# ureA – Urease subunit gamma in Staphylococcus aureus

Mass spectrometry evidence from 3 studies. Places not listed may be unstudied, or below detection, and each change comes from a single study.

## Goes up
ciprofloxacin-resistant vs ciprofloxacin-sensitive strain, both in TSB medium — ciprofloxacin-resistant Staphylococcus aureus (strain NCTC 8325 background) vs ciprofloxacin-sensitive Staphylococcus aureus (strain NCTC 8325 background) — 100x (n=3)
6 h vs 3 h of growth — cells of Staphylococcus aureus USA300 LAC grown in TSB — 2.2x (n=4)
16 h vs 3 h of growth — cells of Staphylococcus aureus USA300 LAC grown in TSB — 1.9x (n=4)
cefazolin (16 µg/mL) vs untreated — Staphylococcus aureus USA300 JE2 cultures in BHI broth — 9.9x (n=3)

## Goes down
A549 cell infection environment vs TSB medium — ciprofloxacin-resistant Staphylococcus aureus (strain NCTC 8325 background) — 2.8x (n=3)